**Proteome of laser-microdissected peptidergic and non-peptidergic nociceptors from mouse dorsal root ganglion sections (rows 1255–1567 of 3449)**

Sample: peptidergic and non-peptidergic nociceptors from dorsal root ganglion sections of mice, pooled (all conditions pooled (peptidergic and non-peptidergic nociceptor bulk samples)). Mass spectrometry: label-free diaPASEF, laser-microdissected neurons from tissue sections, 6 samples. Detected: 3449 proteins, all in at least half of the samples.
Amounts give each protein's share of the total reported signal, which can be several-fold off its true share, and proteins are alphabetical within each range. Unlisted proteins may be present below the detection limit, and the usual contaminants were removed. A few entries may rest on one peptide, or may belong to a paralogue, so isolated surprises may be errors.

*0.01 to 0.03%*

  Aacs
  Abhd14b
  Acbd3
  Acox1
  Acsf2
  Acsl1
  Add1
  Ak2
  Aldh7a1
  Amfr
  Amph
  Ankrd13d
  Anxa11
  Ap1s2
  Ap2a1
  Apex1
  Apoo
  Arglu1
  Atp13a1
  Atp1b2
  Atp5mg
  Atp6v0d1
  Atp6v1c1
  Atp6v1h
  Atxn10
  B3gat3
  Banf1
  Bckdha
  Bicdl1
  Blvra
  Bnip1
  Bub3
  C1qc
  Ca2
  Cab39
  Capg
  Capn1
  Cars1
  Caskin1
  Ccdc47
  Ccdc92
  Cda
  Cdc42
  Celf1
  Cept1
  Chmp1a
  Chtop
  Cirbp
  Ckap5
  Clcn6
  Cluh
  Cmpk2
  Cmtr1
  Cnbp
  Cnpy2
  Cog2
  Cog5
  Copg1
  Cops4
  Cops6
  Cops7a
  Coro1c
  Coro2a
  Cpd
  Cpeb4
  Cpne1
  Cpne6
  Cpt1a
  Crk
  Ctnna1
  Ctnnb1
  Cyp2j9
  Cyp51a1
  Ddah2
  Ddi2
  Ddx21
  Ddx23
  Ddx42
  Dgki
  Dmd
  Dnaja1
  Dock11
  Dpysl4
  Dync1li2
  Dysf
  Eci2
  Edc4
  Eea1
  Ehd3
  Eif2b3
  Eif3k
  Eif4e
  Eif5
  Eif5a
  Eif6
  Elob
  Elovl7
  Ergic3
  Eri3
  Erlin1
  Esd
  Faf1
  Fah
  Fbn1
  Fdxr
  Fgf1
  Flnb
  Fn1
  Fnbp1
  Fxyd1
  Fxyd7
  Gart
  Gbf1
  Gclm
  Gdap1
  Gfm1
  Ggt7
  Glod4
  Glrx3
  Gmfb
  Gna14
  Gnai2
  Gnb1
  Golga2
  Golga5
  Gps1
  Gria4
  Gstm5
  Gtf2f2
  H1-5
  Hagh
  Hdgf
  Hibadh
  Hid1
  Hm13
  Hmgcr
  Ide
  Ilf2
  Ilk
  Ipo7
  Itgb1
  Itgb6
  Khdrbs3
  Kiaa2013
  Kras
  Lactb2
  Lars2
  Letm1
  Lman2
  Lrrc47
  Lrsam1
  Lsm3
  Maged1
  Man1a2
  Map1s
  Map2
  Mbnl2
  Mccc1
  Me2
  Mecp2
  Mesd
  Mettl7a3
  Mia2
  Mia3
  Mpc2
  Mrpl38
  Mta1
  Mtatp8
  Mtcl2
  Mtmr7
  Naa25
  Nampt
  Nap1l1
  Nap1l4
  Ncald
  Nceh1
  Ncstn
  Ndufa12
  Ndufa9
  Ndufb6
  Ndufc2
  Ndufs2
  Ndufv3
  Necap1
  Nfu1
  Nme1
  Nolc1
  Nop56
  Nploc4
  Nsdhl
  Numbl
  Ociad1
  Ostf1
  Pacsin2
  Pafah1b3
  Pcyt1a
  Pdap1
  Pea15
  Pgls
  Picalm
  Plaa
  Pld3
  Plin3
  Plp1
  Pmp2
  Ppm1a
  Ppp1cb
  Ppp1r7
  Ppp2r2a
  Prep
  Prkar1a
  Prkar2a
  Prrc2b
  Psip1
  Psmd12
  Psmd3
  Psmd4
  Puf60
  Rab1b
  Rab6a
  Rabep1
  Rala
  Ranbp1
  Ranbp10
  Ranbp3
  Rangap1
  Rbbp4
  Rbfox2/Rbfox1
  Rbms3
  Rcc2
  Rcn2
  Rhoa
  Rhot1
  Rida
  Rpl32
  Rps17
  Rtn3
  Sar1a
  Sart3
  Sbds
  Scaper
  Sccpdh
  Sec11a
  Sec24b
  Sec61b
  Septin11
  Septin2
  Septin5
  Serpinb1a
  Sf3a1
  Sf3a2
  Sf3b1
  Sgta
  Slc3a2
  Slc9a9
  Sltm
  Smu1
  Snap47
  Snrnp200
  Snrpa
  Snrpf
  Sntb2
  Snu13
  Snx12
  Snx2
  Snx6
  Sorbs1
  Srpra
  Ssr3
  St13
  Stt3b
  Stx12
  Stx8
  Sumo1
  Sun1
  Syvn1
  Tbcb
  Tbcc
  Tbcd
  Tbrg4
  Tcea1
  Tcof1
  Tex264
  Tfrc
  Tgoln1
  Them6
  Tm9sf3
  Tmem160
  Tmem30a
  Tmem33
  Tmem9
  Tmod1
  Tns1
  Tp53bp1
  Tpm3
  Tpr
  Trappc6b
  Trarg1
  Triqk
  Trmt112
  Ubap2
  Ube2k
  Ubr4
  Ufc1
  Ufl1
  Ufm1
  Utrn
  Vamp7
  Vps36
  Vps4b
  Vps52
  Wasf2
  Wdfy1